Title: Drosophila melanogaster Mmp1 (Matrix metalloproteinase 1, isoform C) [Q9W122]

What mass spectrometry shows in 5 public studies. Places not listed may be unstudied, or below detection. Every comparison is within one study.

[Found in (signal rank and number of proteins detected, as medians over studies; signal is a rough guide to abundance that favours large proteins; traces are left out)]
prepupa; #3100 of 6900 (1 study)
head; #3700 of 5800 (2 studies, 3200 to 4200)

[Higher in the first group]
0 h RPF vs -4 h RPF — midguts of w1118 Drosophila melanogaster animals — 1.7× (n=4)

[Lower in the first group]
P. entomophila infection (16 h) vs uninfected — dissected guts of adult male Drosophila melanogaster — 1.5× (n=5)